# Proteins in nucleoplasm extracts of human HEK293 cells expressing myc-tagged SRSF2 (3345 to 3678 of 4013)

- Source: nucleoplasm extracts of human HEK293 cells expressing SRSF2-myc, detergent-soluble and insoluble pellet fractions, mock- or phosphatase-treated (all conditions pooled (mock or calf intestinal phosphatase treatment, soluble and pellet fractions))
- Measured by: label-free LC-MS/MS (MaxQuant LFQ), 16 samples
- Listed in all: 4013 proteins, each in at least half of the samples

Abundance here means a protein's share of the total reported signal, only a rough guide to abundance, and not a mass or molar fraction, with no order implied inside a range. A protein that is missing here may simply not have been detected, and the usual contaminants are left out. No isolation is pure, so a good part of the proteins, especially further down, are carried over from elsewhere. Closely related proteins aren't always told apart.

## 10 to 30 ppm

| gene name | accession | protein | usual location |
| --- | --- | --- | --- |
| AAR2 | Q9Y312 | Protein AAR2 homolog |  |
| ABCB10 | Q9NRK6 | ATP-binding cassette sub-family B member 10, mitochondrial | mitochondrion |
| ACACA | Q13085 | Acetyl-CoA carboxylase 1 | cytoplasm and cytosol |
| ACSL1 | P33121 | Long-chain-fatty-acid--CoA ligase 1 | mitochondrion and peroxisome |
| ACYP1 | P07311 | Acylphosphatase-1 |  |
| ADPRS | Q9NX46 | ADP-ribosylhydrolase ARH3 | nucleus and cytoplasm |
| AGAP3 | Q96P47 | Arf-GAP with GTPase, ANK repeat and PH domain-containing protein 3 | cytoplasm |
| AGPAT4 | Q9NRZ5 | 1-acyl-sn-glycerol-3-phosphate acyltransferase delta | endoplasmic reticulum |
| AK6 | Q9Y3D8 | Adenylate kinase isoenzyme 6 | cytoplasm and nucleus |
| ALCAM | Q13740 | CD166 antigen | cell membrane and cell projection |
| ALG11 | Q2TAA5 | GDP-Man:Man(3)GlcNAc(2)-PP-Dol alpha-1,2-mannosyltransferase | endoplasmic reticulum |
| ANO10 | Q9NW15 | Anoctamin-10 | cell membrane |
| ANO6 | Q4KMQ2 | Anoctamin-6 | cell membrane |
| ANXA4 | P09525 | Annexin A4 | zymogen granule membrane |
| APP | P05067 | Amyloid-beta precursor protein | cell membrane and membrane |
| APPL1 | Q9UKG1 | DCC-interacting protein 13-alpha | early endosome membrane and nucleus |
| ARHGEF1 | Q92888 | Rho guanine nucleotide exchange factor 1 | cytoplasm and membrane |
| ARPIN | Q7Z6K5 | Arpin | cell projection and lamellipodium |
| ASAH1 | Q13510 | Acid ceramidase | lysosome and secreted |
| ASDURF | L0R819 | ASNSD1 upstream open reading frame protein | cytoplasm |
| ATP6V1H | Q9UI12 | V-type proton ATPase subunit H | cytoplasmic vesicle and clathrin-coated vesicle membrane |
| ATRX | P46100 | Transcriptional regulator ATRX | nucleus and chromosome |
| AURKB | Q96GD4 | Aurora kinase B | nucleus and chromosome |
| BBX | Q8WY36 | HMG box transcription factor BBX | nucleus |
| BCL11A | Q9H165 | BCL11 transcription factor A | cytoplasm and nucleus |
| BDH2 | Q9BUT1 | Dehydrogenase/reductase SDR family member 6 | cytoplasm |
| BICD2 | Q8TD16 | Protein bicaudal D homolog 2 | Golgi and cytoplasm |
| BICRA | Q9NZM4 | BRD4-interacting chromatin-remodeling complex-associated protein | nucleus |
| BID | P55957 | BH3-interacting domain death agonist | cytoplasm and mitochondrion |
| BRAP | Q7Z569 | BRCA1-associated protein | cytoplasm |
| BRMS1L | Q5PSV4 | Breast cancer metastasis-suppressor 1-like protein | nucleus |
| BTAF1 | O14981 | TATA-binding protein-associated factor 172 | nucleus |
| BTD | P43251 | Biotinidase | secreted and extracellular space |
| BTN2A1 | Q7KYR7 | Butyrophilin subfamily 2 member A1 | membrane |
| C11orf98 | E9PRG8 | Uncharacterized protein C11orf98 |  |
| C1GALT1C1 | Q96EU7 | C1GALT1-specific chaperone 1 | membrane |
| C2CD5 | Q86YS7 | C2 domain-containing protein 5 | cytoplasmic vesicle membrane and cytoplasm |
| CAPN2 | P17655 | Calpain-2 catalytic subunit | cytoplasm and cell membrane |
| CAPNS1 | P04632 | Calpain small subunit 1 | cytoplasm and cell membrane |
| CARM1 | Q86X55 | Histone-arginine methyltransferase CARM1 | nucleus and cytoplasm |
| CASC3 | O15234 | Protein CASC3 | cytoplasm and perinuclear region |
| CASP6 | P55212 | Caspase-6 | cytoplasm and nucleus |
| CBR4 | Q8N4T8 | 3-oxoacyl-[acyl-carrier-protein] reductase | mitochondrion |
| CCDC97 | Q96F63 | Coiled-coil domain-containing protein 97 | nucleus |
| CDK7 | P50613 | Cyclin-dependent kinase 7 | nucleus and cytoplasm |
| CDS2 | O95674 | Phosphatidate cytidylyltransferase 2 | endoplasmic reticulum |
| CENPH | Q9H3R5 | Centromere protein H | nucleus and chromosome |
| CHCHD3 | Q9NX63 | MICOS complex subunit MIC19 | mitochondrion and cytoplasm |
| CHTF18 | Q8WVB6 | Chromosome transmission fidelity protein 18 homolog | nucleus |
| CISD1 | Q9NZ45 | CDGSH iron-sulfur domain-containing protein 1 | mitochondrion |
| CLASRP | Q8N2M8 | CLK4-associating serine/arginine rich protein | nucleus |
| CLK3 | P49761 | Dual specificity protein kinase CLK3 | nucleus and cytoplasm |
| COL6A1 | P12109 | Collagen alpha-1(VI) chain | secreted and extracellular space |
| COMMD2 | Q86X83 | COMM domain-containing protein 2 | cytoplasm |
| COMMD9 | Q9P000 | COMM domain-containing protein 9 | nucleus and cytoplasmic vesicle |
| COPE | O14579 | Coatomer subunit epsilon | cytoplasm and Golgi |
| COPS7B | Q9H9Q2 | COP9 signalosome complex subunit 7b | cytoplasm and nucleus |
| COQ5 | Q5HYK3 | 2-methoxy-6-polyprenyl-1,4-benzoquinol methylase, mitochondrial | mitochondrion |
| CREB5 | Q02930 | Cyclic AMP-responsive element-binding protein 5 | nucleus |
| CREBBP | Q92793 | CREB-binding protein | cytoplasm and nucleus |
| CWF19L2 | Q2TBE0 | CWF19-like protein 2 |  |
| CXADR | P78310 | Coxsackievirus and adenovirus receptor | cell membrane and basolateral cell membrane |
| CYC1 | P08574 | Cytochrome c1, heme protein, mitochondrial | mitochondrion |
| CYFIP2 | Q96F07 | Cytoplasmic FMR1-interacting protein 2 | cytoplasm and nucleus |
| D2HGDH | Q8N465 | D-2-hydroxyglutarate dehydrogenase, mitochondrial | mitochondrion |
| DAG1 | Q14118 | Dystroglycan 1 | secreted and extracellular space |
| DCP2 | Q8IU60 | m7GpppN-mRNA hydrolase | cytoplasm and p-body |
| DECR2 | Q9NUI1 | Peroxisomal 2,4-dienoyl-CoA reductase [(3E)-enoyl-CoA-producing] | peroxisome |
| DHRS7B | Q6IAN0 | Dehydrogenase/reductase SDR family member 7B | endoplasmic reticulum |
| DHX57 | Q6P158 | Putative ATP-dependent RNA helicase DHX57 |  |
| DIP2C | Q9Y2E4 | Disco-interacting protein 2 homolog C |  |
| DNAAF10 | Q96MX6 | Dynein axonemal assembly factor 10 | dynein axonemal particle |
| DNPH1 | O43598 | 5-hydroxymethyl-dUMP N-hydrolase | cytoplasm and nucleus |
| DPYSL4 | O14531 | Dihydropyrimidinase-related protein 4 | cytoplasm |
| DYNC1LI2 | O43237 | Cytoplasmic dynein 1 light intermediate chain 2 | cytoplasm and cytoskeleton |
| EBF3 | Q9H4W6 | Transcription factor COE3 | nucleus |
| ECPAS | Q5VYK3 | Proteasome adapter and scaffold protein ECM29 | endoplasmic reticulum and endosome |
| EFL1 | Q7Z2Z2 | Elongation factor-like GTPase 1 |  |
| ELL | P55199 | RNA polymerase II elongation factor ELL | nucleus and cajal body |
| ELP1 | O95163 | Elongator complex protein 1 | cytoplasm and nucleus |
| ENO2 | P09104 | Gamma-enolase | cytoplasm and cell membrane |
| EPC1 | Q9H2F5 | Enhancer of polycomb homolog 1 | nucleus and cytoplasm |
| ERBIN | Q96RT1 | Erbin | cell junction and hemidesmosome |
| ESS2 | Q96DF8 | Splicing factor ESS-2 homolog | nucleus |
| EXOC3 | O60645 | Exocyst complex component 3 | cytoplasm and perinuclear region |
| EXT2 | Q93063 | Exostosin-2 | Golgi and endoplasmic reticulum |
| FAIM | Q9NVQ4 | Fas apoptotic inhibitory molecule 1 | cytoplasm |
| FAM20B | O75063 | Glycosaminoglycan xylosylkinase | Golgi |
| FANCD2 | Q9BXW9 | Fanconi anemia group D2 protein | nucleus |
| FASTKD1 | Q53R41 | FAST kinase domain-containing protein 1, mitochondrial | mitochondrion |
| FBXW11 | Q9UKB1 | F-box/WD repeat-containing protein 11 | cytoplasm and nucleus |
| FDX2 | Q6P4F2 | Ferredoxin-2, mitochondrial | mitochondrion |
| FLNC | Q14315 | Filamin-C | cytoplasm and membrane |
| FMC1 | Q96HJ9 | Protein FMC1 homolog | mitochondrion |
| FNTA | P49354 | Protein farnesyltransferase/geranylgeranyltransferase type-1 subunit alpha |  |
| FSAF1 | Q8NDD1 | 40S small subunit processome assembly factor 1 | chromosome and nucleus |
| GALK1 | P51570 | Galactokinase |  |
| GATD1 | Q8NB37 | Glutamine amidotransferase-like class 1 domain-containing protein 1 | secreted and early endosome |
| GBF1 | Q92538 | Golgi-specific brefeldin A-resistance guanine nucleotide exchange factor 1 | Golgi and endoplasmic reticulum |
| GCC2 | Q8IWJ2 | GRIP and coiled-coil domain-containing protein 2 | cytoplasm and Golgi |
| GCFC2 | P16383 | Intron Large complex component GCFC2 | nucleus and nucleoplasm |
| GEMIN6 | Q8WXD5 | Gem-associated protein 6 | nucleus and nucleoplasm |
| GINS3 | Q9BRX5 | DNA replication complex GINS protein PSF3 | nucleus and chromosome |
| GINS4 | Q9BRT9 | DNA replication complex GINS protein SLD5 | nucleus and chromosome |
| GMDS | O60547 | GDP-mannose 4,6 dehydratase |  |
| GMEB1 | Q9Y692 | Glucocorticoid modulatory element-binding protein 1 | nucleus and cytoplasm |
| GMNN | O75496 | Geminin | cytoplasm and nucleus |
| GMPPA | Q96IJ6 | Mannose-1-phosphate guanylyltransferase regulatory subunit alpha | cytoplasm |
| GNA11/GNA14 | P29992 | Guanine nucleotide-binding protein subunit alpha-11 | cell membrane and cytoplasm |
| GNAQ | P50148 | Guanine nucleotide-binding protein G(q) subunit alpha | cell membrane and Golgi |
| GORASP2 | Q9H8Y8 | Golgi reassembly-stacking protein 2 | Golgi and endoplasmic reticulum |
| GOSR2 | O14653 | Golgi SNAP receptor complex member 2 | Golgi and endoplasmic reticulum |
| GPD2 | P43304 | Glycerol-3-phosphate dehydrogenase, mitochondrial | mitochondrion |
| GPHN | Q9NQX3 | Gephyrin | postsynaptic cell membrane and cell membrane |
| GRK6 | P43250 | G protein-coupled receptor kinase 6 | membrane |
| GSR | P00390 | Glutathione reductase, mitochondrial | mitochondrion and cytoplasm |
| GTF2E2 | P29084 | Transcription initiation factor IIE subunit beta | nucleus |
| GTF2H4 | Q92759 | General transcription factor IIH subunit 4 | nucleus |
| HAUS6 | Q7Z4H7 | HAUS augmin-like complex subunit 6 | cytoplasm and cytoskeleton |
| HCCS | P53701 | Holocytochrome c-type synthase | mitochondrion and membrane |
| HIKESHI | Q53FT3 | Protein Hikeshi | cytoplasm and cytosol |
| HINT3 | Q9NQE9 | Adenosine 5'-monophosphoramidase HINT3 | cytoplasm and nucleus |
| HIP1R | O75146 | Huntingtin-interacting protein 1-related protein | cytoplasm and perinuclear region |
| HMMR | O75330 | Hyaluronan mediated motility receptor | cell surface and cytoplasm |
| HOXA10 | P31260 | Homeobox protein Hox-A10 | nucleus |
| HSD17B7 | P56937 | 3-keto-steroid reductase/17-beta-hydroxysteroid dehydrogenase 7 | endoplasmic reticulum |
| IFT57 | Q9NWB7 | Intraflagellar transport protein 57 homolog | cell projection and cilium |
| ILK | Q13418 | Scaffold protein ILK | cell junction and focal adhesion |
| INTS6 | Q9UL03 | Integrator complex subunit 6 | nucleus and chromosome |
| KDM4B | O94953 | Lysine-specific demethylase 4B | nucleus |
| KIAA0319L | Q8IZA0 | Dyslexia-associated protein KIAA0319-like protein | cytoplasmic granule membrane and Golgi |
| KIAA1143 | Q96AT1 | Uncharacterized protein KIAA1143 |  |
| KIF11 | P52732 | Kinesin-like protein KIF11 | cytoplasm and cytoskeleton |
| KIF18B | Q86Y91 | Kinesin-like protein KIF18B | nucleus and cytoplasm |
| KIF7 | Q2M1P5 | Kinesin-like protein KIF7 | cell projection and cilium |
| KLC2 | Q9H0B6 | Kinesin light chain 2 | cytoplasm and cytoskeleton |
| KLHL7 | Q8IXQ5 | Kelch-like protein 7 | nucleus and cytoplasm |
| L3MBTL2 | Q969R5 | Lethal(3)malignant brain tumor-like protein 2 | nucleus |
| LACTB2 | Q53H82 | Endoribonuclease LACTB2 | mitochondrion |
| LEMD2 | Q8NC56 | LEM domain-containing protein 2 | nucleus and cytoplasm |
| LGALS1 | P09382 | Galectin-1 | secreted and extracellular space |
| LIMD1 | Q9UGP4 | LIM domain-containing protein 1 | cytoplasm and nucleus |
| LIN9 | Q5TKA1 | Protein lin-9 homolog | nucleus and nucleoplasm |
| LMAN2L | Q9H0V9 | VIP36-like protein | endoplasmic reticulum and Golgi |
| Lysophosphatidylserine | A0A5F9ZHG5 | Lysophosphatidylserine lipase ABHD12 |  |
| MAP4K5 | Q9Y4K4 | Mitogen-activated protein kinase kinase kinase kinase 5 | cytoplasm |
| MAP7D2 | Q96T17 | MAP7 domain-containing protein 2 | cytoplasm and cytoskeleton |
| MAPK14 | Q16539 | Mitogen-activated protein kinase 14 | cytoplasm and nucleus |
| MCRIP2 | Q9BUT9 | MAPK regulated corepressor interacting protein 2 | cytoplasm and stress granule |
| MCRS1 | Q96EZ8 | Microspherule protein 1 | nucleus and nucleolus |
| MECOM | Q03112 | Histone-lysine N-methyltransferase MECOM | nucleus and cytoplasm |
| MED13 | Q9UHV7 | Mediator of RNA polymerase II transcription subunit 13 | nucleus |
| MED30 | Q96HR3 | Mediator of RNA polymerase II transcription subunit 30 | nucleus |
| MEIS2/MEIS1 | O14770 | Homeobox protein Meis2 | nucleus and cytoplasm |
| MEMO1 | Q9Y316 | Protein MEMO1 |  |
| METTL13 | Q8N6R0 | eEF1A lysine and N-terminal methyltransferase | cytoplasm and nucleus |
| MGAT2 | Q10469 | Alpha-1,6-mannosyl-glycoprotein 2-beta-N-acetylglucosaminyltransferase | Golgi |
| MLLT11 | Q13015 | Protein AF1q | nucleus and cytoplasm |
| MND1 | Q9BWT6 | Meiotic nuclear division protein 1 homolog | nucleus |
| MPDZ | O75970 | Multiple PDZ domain protein | cell membrane and apical cell membrane |
| MRPL28 | Q13084 | Large ribosomal subunit protein bL28m | mitochondrion |
| MRPL32 | Q9BYC8 | Large ribosomal subunit protein bL32m | mitochondrion |
| MRPS30 | Q9NP92 | Large ribosomal subunit protein mL65 | mitochondrion |
| MTO1 | Q9Y2Z2 | 5-taurinomethyluridine-[tRNA] synthase subunit MTO1, mitochondrial | mitochondrion |
| MTR | Q99707 | Methionine synthase | cytoplasm |
| MTRF1L | Q9UGC7 | Peptide chain release factor 1-like, mitochondrial | mitochondrion |
| MYCBP2 | O75592 | E3 ubiquitin-protein ligase MYCBP2 | nucleus and cell projection |
| MYO18A | Q92614 | Unconventional myosin-XVIIIa | Golgi and cytoplasm |
| MYO1B | O43795 | Unconventional myosin-Ib |  |
| MYO1C | O00159 | Unconventional myosin-Ic | cytoplasm and nucleus |
| MYO1D | O94832 | Unconventional myosin-Id | cytoplasm and perikaryon |
| NACC1 | Q96RE7 | Nucleus accumbens-associated protein 1 | nucleus and cytoplasm |
| NAGK | Q9UJ70 | N-acetyl-D-glucosamine kinase |  |
| NAMPT | P43490 | Nicotinamide phosphoribosyltransferase | nucleus and cytoplasm |
| NBAS | A2RRP1 | NBAS subunit of NRZ tethering complex | cytoplasm and endoplasmic reticulum |
| NCAPD3 | P42695 | Condensin-2 complex subunit D3 | nucleus |
| NCR3LG1 | Q68D85 | Natural cytotoxicity triggering receptor 3 ligand 1 | cell membrane |
| NDC1 | Q9BTX1 | Nucleoporin NDC1 | nucleus and nuclear pore complex |
| NEDD1 | Q8NHV4 | Protein NEDD1 | cytoplasm and cytoskeleton |
| NHSL3 | Q9P206 | NHS-like protein 3 |  |
| NIFK | Q9BYG3 | MKI67 FHA domain-interacting nucleolar phosphoprotein | nucleus and nucleolus |
| NIPSNAP3A | Q9UFN0 | Protein NipSnap homolog 3A | cytoplasm and cytosol |
| NKAPD1 | Q6ZUT1 | Uncharacterized protein NKAPD1 |  |
| NKTR | P30414 | NK-tumor recognition protein | cell membrane |
| NOL6 | Q9H6R4 | Nucleolar protein 6 | nucleus and nucleolus |
| NPAT | Q14207 | Protein NPAT | nucleus and cajal body |
| NR2C1 | P13056 | Nuclear receptor subfamily 2 group C member 1 | nucleus and pml body |
| NR2F6 | P10588 | Nuclear receptor subfamily 2 group F member 6 | nucleus |
| NTMT1 | Q9BV86 | N-terminal Xaa-Pro-Lys N-methyltransferase 1 | nucleus |
| NUDCD3 | Q8IVD9 | NudC domain-containing protein 3 |  |
| NUDT11/NUDT10/NUDT4 | Q96G61 | Diphosphoinositol polyphosphate phosphohydrolase 3-beta | cytoplasm |
| NUDT12 | Q9BQG2 | NAD-capped RNA hydrolase NUDT12 | cytoplasm and peroxisome |
| NUF2 | Q9BZD4 | Kinetochore protein Nuf2 | nucleus and chromosome |
| NUP42 | O15504 | Nucleoporin NUP42 | nucleus and nuclear pore complex |
| PAK1 | Q13153 | Serine/threonine-protein kinase PAK 1 | cytoplasm and cell junction |
| PALLD | Q8WX93 | Palladin | cytoplasm and cytoskeleton |
| PARP16 | Q8N5Y8 | Protein mono-ADP-ribosyltransferase PARP16 | endoplasmic reticulum |
| PAX6 | P26367 | Paired box protein Pax-6 | nucleus |
| PBK | Q96KB5 | Lymphokine-activated killer T-cell-originated protein kinase |  |
| PCGF5 | Q86SE9 | Polycomb group RING finger protein 5 | nucleus and nucleoplasm |
| PDXK | O00764 | Pyridoxal kinase | cytoplasm and cytosol |
| PDXP | Q96GD0 | Chronophin | cytoplasm and cytosol |
| PEPD | P12955 | Xaa-Pro dipeptidase |  |
| PEX3 | P56589 | Peroxisomal biogenesis factor 3 | peroxisome |
| PGM3 | O95394 | Phosphoacetylglucosamine mutase |  |
| PHYH | O14832 | Phytanoyl-CoA dioxygenase, peroxisomal | peroxisome |
| PIBF1 | Q8WXW3 | Progesterone-induced-blocking factor 1 | cytoplasm and cytoskeleton |
| PIK3C2A | O00443 | Phosphatidylinositol 4-phosphate 3-kinase C2 domain-containing subunit alpha | cell membrane and cytoplasmic vesicle |
| PKN3 | Q6P5Z2 | Serine/threonine-protein kinase N3 | nucleus and cytoplasm |
| POGLUT1 | Q8NBL1 | Protein O-glucosyltransferase 1 | endoplasmic reticulum |
| POLR3A | O14802 | DNA-directed RNA polymerase III subunit RPC1 | nucleus and cytoplasm |
| POLR3E | Q9NVU0 | DNA-directed RNA polymerase III subunit RPC5 | nucleus |
| PPOX | P50336 | Protoporphyrinogen oxidase | mitochondrion |
| PPP1R12C | Q9BZL4 | Protein phosphatase 1 regulatory subunit 12C | cytoplasm and cytoskeleton |
| PPP1R18 | Q6NYC8 | Phostensin | cytoplasm and cytoskeleton |
| PPP2R5E | Q16537 | Serine/threonine-protein phosphatase 2A 56 kDa regulatory subunit epsilon isoform | cytoplasm |
| PPP4R3A | Q6IN85 | Serine/threonine-protein phosphatase 4 regulatory subunit 3A | cytoplasm and cytoskeleton |
| PPP6R1 | Q9UPN7 | Serine/threonine-protein phosphatase 6 regulatory subunit 1 | cytoplasm |
| PRKAA1 | Q13131 | 5'-AMP-activated protein kinase catalytic subunit alpha-1 | cytoplasm and nucleus |
| PRKCD | Q05655 | Protein kinase C delta type | cytoplasm and perinuclear region |
| PRXL2A | Q9BRX8 | Peroxiredoxin-like 2A | cytoplasm and secreted |
| PSEN2 | P49810 | Presenilin-2 | endoplasmic reticulum and Golgi |
| PSMG1 | O95456 | Proteasome assembly chaperone 1 | cytoplasm and endoplasmic reticulum |
| PTDSS1 | P48651 | Phosphatidylserine synthase 1 | endoplasmic reticulum |
| PTPRS | Q13332 | Receptor-type tyrosine-protein phosphatase S | cell membrane and cell projection |
| PWWP3A | Q2TAK8 | PWWP domain-containing DNA repair factor 3A | nucleus |
| PYCR3 | Q53H96 | Pyrroline-5-carboxylate reductase 3 | cytoplasm |
| RAB8A | P61006 | Ras-related protein Rab-8A | cell membrane and Golgi |
| RAD23A | P54725 | UV excision repair protein RAD23 homolog A | nucleus |
| RAD54L2 | Q9Y4B4 | Helicase ARIP4 | nucleus |
| RCL1 | Q9Y2P8 | RNA 3'-terminal phosphate cyclase-like protein | nucleus and nucleolus |
| RDH14 | Q9HBH5 | Retinol dehydrogenase 14 |  |
| RETSAT | Q6NUM9 | All-trans-retinol 13,14-reductase | endoplasmic reticulum |
| RNASEH2C | Q8TDP1 | Ribonuclease H2 subunit C | nucleus |
| RNF214 | Q8ND24 | RING finger protein 214 |  |
| RNF5 | Q99942 | E3 ubiquitin-protein ligase RNF5 | cell membrane and mitochondrion |
| RPE | Q96AT9 | Ribulose-phosphate 3-epimerase |  |
| RPP14 | O95059 | Ribonuclease P protein subunit p14 | nucleus and nucleolus |
| RPP38 | P78345 | Ribonuclease P protein subunit p38 | nucleus and nucleolus |
| RPTOR | Q8N122 | Regulatory-associated protein of mTOR | lysosome and cytoplasm |
| RSBN1L | Q6PCB5 | Lysine-specific demethylase RSBN1L | nucleus |
| RTCA | O00442 | RNA 3'-terminal phosphate cyclase | nucleus and nucleoplasm |
| RXRB/RXRA/RXRG | P28702 | Retinoic acid receptor RXR-beta | nucleus and cytoplasm |
| SCFD2 | Q8WU76 | Sec1 family domain-containing protein 2 |  |
| SCO2 | O43819 | Protein SCO2 homolog, mitochondrial | mitochondrion |
| SCYL2 | Q6P3W7 | SCY1-like protein 2 | cytoplasmic vesicle and clathrin-coated vesicle |
| SEC16A | O15027 | Protein transport protein Sec16A | endoplasmic reticulum and Golgi |
| SEPHS2 | Q99611 | Selenide, water dikinase 2 |  |
| SETD5 | Q9C0A6 | Histone-lysine N-methyltransferase SETD5 | nucleus and chromosome |
| SGO2 | Q562F6 | Shugoshin 2 | nucleus and chromosome |
| SH3BGRL2 | Q9UJC5 | SH3 domain-binding glutamic acid-rich-like protein 2 | nucleus |
| SIN3B | O75182 | Paired amphipathic helix protein Sin3b | nucleus |
| SKIC2 | Q15477 | Superkiller complex protein 2 | nucleus and cytoplasm |
| SKIC3 | Q6PGP7 | Superkiller complex protein 3 | cytoplasm and nucleus |
| SLAIN2 | Q9P270 | SLAIN motif-containing protein 2 | cytoplasm and cytoskeleton |
| SLC25A1 | P53007 | Tricarboxylate transport protein, mitochondrial | mitochondrion |
| SLC25A10 | Q9UBX3 | Mitochondrial dicarboxylate carrier | mitochondrion |
| SLC25A22 | Q9H936 | Mitochondrial glutamate carrier 1 | mitochondrion |
| SLC25A4 | P12235 | ADP/ATP translocase 1 | mitochondrion and membrane |
| SLC30A5 | Q8TAD4 | Proton-coupled zinc antiporter SLC30A5 | Golgi and cytoplasmic vesicle |
| SLC39A6 | Q13433 | Zinc transporter ZIP6 | cell membrane and cell projection |
| SLMAP | Q14BN4 | Sarcolemmal membrane-associated protein | cell membrane and sarcolemma |
| SMAD3/SMAD2 | P84022 | Mothers against decapentaplegic homolog 3 | cytoplasm and nucleus |
| SMPD4 | Q9NXE4 | Sphingomyelin phosphodiesterase 4 | endoplasmic reticulum and Golgi |
| SNX18 | Q96RF0 | Sorting nexin-18 | endomembrane system and endosome membrane |
| SNX30 | Q5VWJ9 | Sorting nexin-30 | early endosome membrane |
| SPAG7 | O75391 | Sperm-associated antigen 7 | nucleus |
| SPOUT1 | Q5T280 | 28S rRNA (uridine-N(3))-methyltransferase | cytoplasm and cytoskeleton |
| SPRYD7 | Q5W111 | SPRY domain-containing protein 7 |  |
| SQLE | Q14534 | Squalene monooxygenase | microsome membrane and endoplasmic reticulum |
| SRA1 | Q9HD15 | Steroid receptor RNA activator 1 | nucleus and cytoplasm |
| SREK1IP1 | Q8N9Q2 | Protein SREK1IP1 |  |
| SRGAP2/SRGAP2C | O75044 | SLIT-ROBO Rho GTPase-activating protein 2 | cell membrane and cell projection |
| SRPK2 | P78362 | SRSF protein kinase 2 | cytoplasm and nucleus |
| SS18L2 | Q9UHA2 | SS18-like protein 2 |  |
| STARD9 | Q9P2P6 | StAR-related lipid transfer protein 9 | cytoplasm and cytoskeleton |
| STX10 | O60499 | Syntaxin-10 | Golgi |
| STX8 | Q9UNK0 | Syntaxin-8 | membrane |
| SUPT3H | O75486 | Transcription initiation protein SPT3 homolog | nucleus |
| SWAP70 | Q9UH65 | Switch-associated protein 70 | cytoplasm and cell membrane |
| SYF2 | O95926 | Pre-mRNA-splicing factor SYF2 | nucleus |
| TACC1/TACC2 | O75410 | Transforming acidic coiled-coil-containing protein 1 | cytoplasm and nucleus |
| TAF7 | Q15545 | Transcription initiation factor TFIID subunit 7 | nucleus |
| TAP1 | Q03518 | Antigen peptide transporter 1 | endoplasmic reticulum |
| TBC1D24 | Q9ULP9 | TBC1 domain family member 24 | cell membrane and cytoplasm |
| TBC1D5 | Q92609 | TBC1 domain family member 5 | endosome membrane and cytoplasmic vesicle |
| TCAF1 | Q9Y4C2 | TRPM8 channel-associated factor 1 | cell membrane |
| TCEAL4 | Q96EI5 | Transcription elongation factor A protein-like 4 | nucleus |
| TDP1 | Q9NUW8 | Tyrosyl-DNA phosphodiesterase 1 | nucleus and cytoplasm |
| TDP2 | O95551 | Tyrosyl-DNA phosphodiesterase 2 | nucleus and pml body |
| TEAD1 | P28347 | Transcriptional enhancer factor TEF-1 | nucleus |
| TERF1 | P54274 | Telomeric repeat-binding factor 1 | nucleus and cytoplasm |
| TGOLN2 | O43493 | Trans-Golgi network integral membrane protein 2 | cell membrane and Golgi |
| THAP11 | Q96EK4 | THAP domain-containing protein 11 | nucleus and cytoplasm |
| THNSL1 | Q8IYQ7 | Threonine synthase-like 1 |  |
| TJP2 | Q9UDY2 | Tight junction protein 2 | cell junction and adherens junction |
| TKFC | Q3LXA3 | Triokinase/FMN cyclase |  |
| TLE4 | Q04727 | Transducin-like enhancer protein 4 | nucleus |
| TLK2 | Q86UE8 | Serine/threonine-protein kinase tousled-like 2 | nucleus and nucleoplasm |
| TM9SF1 | O15321 | Transmembrane 9 superfamily member 1 | lysosome and cytoplasmic vesicle |
| TMEM181 | Q9P2C4 | Transmembrane protein 181 | membrane |
| TMOD1 | P28289 | Tropomodulin-1 | cytoplasm and cytoskeleton |
| TOP3B | O95985 | DNA topoisomerase 3-beta-1 |  |
| TP53RK | Q96S44 | EKC/KEOPS complex subunit TP53RK | cytoplasm and nucleus |
| TRIM4 | Q9C037 | E3 ubiquitin-protein ligase TRIM4 | cytoplasm |
| TRIP13 | Q15645 | Pachytene checkpoint protein 2 homolog |  |
| TUBGCP2 | Q9BSJ2 | Gamma-tubulin complex component 2 | cytoplasm and cytoskeleton |
| UBLCP1 | Q8WVY7 | Ubiquitin-like domain-containing CTD phosphatase 1 | nucleus |
| UBR7 | Q8N806 | Putative E3 ubiquitin-protein ligase UBR7 |  |
| UBXN6 | Q9BZV1 | UBX domain-containing protein 6 | cytoplasm and cytosol |
| UHRF2 | Q96PU4 | E3 ubiquitin-protein ligase UHRF2 | nucleus and chromosome |
| USP1 | O94782 | Ubiquitin carboxyl-terminal hydrolase 1 | nucleus |
| USP34 | Q70CQ2 | Ubiquitin carboxyl-terminal hydrolase 34 |  |
| UTP20 | O75691 | Small subunit processome component 20 homolog | nucleus and nucleolus |
| UTP6 | Q9NYH9 | U3 small nucleolar RNA-associated protein 6 homolog | nucleus and nucleolus |
| VPS25 | Q9BRG1 | Vacuolar protein-sorting-associated protein 25 | cytoplasm and endosome membrane |
| VPS26B | Q4G0F5 | Vacuolar protein sorting-associated protein 26B | cytoplasm and membrane |
| VPS41 | P49754 | Vacuolar protein sorting-associated protein 41 homolog | endosome membrane and late endosome membrane |
| VTI1B | Q9UEU0 | Vesicle transport through interaction with t-SNAREs homolog 1B | early endosome membrane and late endosome membrane |
| WASL | O00401 | Actin nucleation-promoting factor WASL | cytoplasm and cytoskeleton |
| WDR70 | Q9NW82 | WD repeat-containing protein 70 |  |
| WLS | Q5T9L3 | Protein wntless homolog | Golgi and cytoplasmic vesicle membrane |
| XPO4 | Q9C0E2 | Exportin-4 | cytoplasm and nucleus |
| YRDC | Q86U90 | Threonylcarbamoyl-AMP synthase | cytoplasm and mitochondrion |
| ZCRB1 | Q8TBF4 | Zinc finger CCHC-type and RNA-binding motif-containing protein 1 | nucleus and nucleoplasm |
| ZEB2 | O60315 | Zinc finger E-box-binding homeobox 2 | nucleus and chromosome |
| ZFYVE16 | Q7Z3T8 | Zinc finger FYVE domain-containing protein 16 | cytoplasm and early endosome membrane |
| ZFYVE9 | O95405 | Zinc finger FYVE domain-containing protein 9 | cytoplasm and early endosome membrane |
| ZHX2 | Q9Y6X8 | Zinc fingers and homeoboxes protein 2 | nucleus |
| ZNF143 | P52747 | Zinc finger protein 143 | nucleus |
| ZNF592 | Q92610 | Zinc finger protein 592 | nucleus |
| ZNF593 | O00488 | Zinc finger protein 593 | nucleus and nucleolus |
| ZNF691 | Q5VV52 | Zinc finger protein 691 | nucleus |
| ZPR1 | O75312 | Zinc finger protein ZPR1 | nucleus and nucleolus |